## XP_020921753.1 – ATP synthase subunit d, mitochondrial isoform X2 in Sus scrofa

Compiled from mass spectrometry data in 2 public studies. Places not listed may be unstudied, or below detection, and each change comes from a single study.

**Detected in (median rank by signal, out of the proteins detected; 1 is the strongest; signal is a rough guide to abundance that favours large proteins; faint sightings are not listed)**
heart: no. 97 of 1300 (2 studies, 76 to 120)
biceps femoris muscle: no. 190 of 910 (1 study)
triceps brachii muscle: no. 200 of 950 (1 study)